# Ydjc, Carbohydrate deacetylase in Mus musculus

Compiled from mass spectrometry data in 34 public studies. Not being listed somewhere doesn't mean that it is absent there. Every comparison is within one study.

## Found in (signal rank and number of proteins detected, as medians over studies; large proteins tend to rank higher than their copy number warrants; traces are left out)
primary neurons — no. 2500 of 9200 (1 study)
immortalized bone marrow-derived macrophages — no. 2500 of 4800 (2 studies, 2100 to 2900)
hypothalamus — no. 3000 of 6200 (2 studies, 2300 to 3600)
jejunum — no. 3700 of 7600 (2 studies, 1700 to 5800)
round spermatids — no. 3600 of 7000 (1 study)
BV-2 cells — no. 4000 of 8100 (1 study)
CGR8 cells — no. 3400 of 6000 (1 study)
activated CD4+ T cells — no. 3100 of 4800 (1 study)
CD8+ T cells — no. 4000 of 7300 (2 studies, 3300 to 4700)
hippocampus — no. 4400 of 8400 (1 study)
pancreatic cancer organoids — no. 3500 of 5100 (1 study)
BMA3.1A7 cells — no. 3700 of 5500 (1 study)
LLC cells — no. 3700 of 5500 (1 study)
ileum — no. 4100 of 6100 (1 study)
proximal colon — no. 4100 of 5900 (1 study)
cerebral cortex — no. 4700 of 7000 (1 study)
IMG microglial cells — no. 5100 of 8100 (1 study)
cortex — no. 4600 of 6700 (1 study)
blood progenitor cells — no. 5300 of 8300 (1 study)
brain — no. 6700 of 9900 (1 study)

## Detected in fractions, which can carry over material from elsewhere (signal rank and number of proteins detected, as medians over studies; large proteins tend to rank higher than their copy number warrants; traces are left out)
embryonic stem cells, chromatin — no. 1100 of 7900 (1 study)

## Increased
CD8+ T cells from wild-type mice; CD3/CD28 stimulation for 48 h vs not stimulated, Foxk1 knockout: 1.8-fold (n=4)
mouse embryonic fibroblasts and early iPSC colonies during reprogramming with Yamanaka factors; day 3 vs day 0 of reprogramming, wild-type: quantified only in WT day 3 (n=3)
mouse embryonic stem cells (E14TG2a) differentiated towards epiblast-like cells; 24 h of epiblast-like cell induction vs untreated: 2.3-fold (n=4)
mouse embryonic stem cells (E14TG2a) differentiated towards epiblast-like cells; 48 h of epiblast-like cell induction vs untreated: 2.6-fold (n=4)
mouse embryonic stem cells (E14TG2a) differentiated towards epiblast-like cells; 72 h of epiblast-like cell induction vs untreated: 2.7-fold (n=4)
mouse E14Tg2a embryonic stem cells; epiblast-like stem cells (72 h) vs 2iL ground state: quantified only in EpiLSC (n=3)
mouse E14Tg2a embryonic stem cells; 2iL to serum/LIF for 3 days vs 2iL: quantified only in SL day 3 (n=3)
mouse E14Tg2a embryonic stem cells; 2iL to serum/LIF for 7 days vs 2iL: quantified only in SL day 7 (n=3)
sorted male germ cells from mouse testis; round spermatids vs late diplotene spermatocytes: 1.6-fold (n=3)
sorted male germ cells from mouse testis; early pachytene vs zygotene spermatocytes: quantified only in Early pachytene (n=3)

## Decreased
splenic follicular B cells from mice, sorted and activated in culture with anti-IgM and IL-4 for 24 h; Myc knockout vs control: 3.4-fold (n=3)
cytoplasmic fraction of bone marrow cells from INR leukemic mice co-cultured with bone marrow endothelial cells; Compound 27 Elovl1 inhibitor (5 days) vs vehicle: 1.5-fold (n=3)
brain of C57BL/6J mice; 4 weeks vs 1 week of age: 2-fold (n=9)
EpCAM+ colonic epithelial cells sorted from distal colon of C57BL/6 mice; wild-type C. rodentium-attached cells (6 dpi) vs uninfected: 1.8-fold (n=3)
EpCAM+ colonic epithelial cells sorted from distal colon of C57BL/6 mice; CRM12 C. rodentium-attached cells (6 dpi) vs uninfected: 1.5-fold (n=3)
mouse embryonic fibroblasts and early iPSC colonies during reprogramming with Yamanaka factors; CYLD-deficient vs wild-type, day 3 of reprogramming: 1.6-fold (n=3)
mouse embryonic stem cell-derived gastruloids; 96 h vs 0 h: quantified only in 0 h (n=3)
mouse embryonic stem cell-derived gastruloids; 120 h vs 0 h: quantified only in 0 h (n=3)
Lin-negative leukemia stem cells sorted from spleens of leukemic mice; Slc6a6 (TauT) knockout vs wild type: 1.5-fold (n=5)

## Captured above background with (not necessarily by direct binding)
biotinylated proteins captured from hippocampal CA1 of mice; PSD95-TurboID in stratum radiatum vs control TurboID: quantified only in Stratum radiatum (n=4)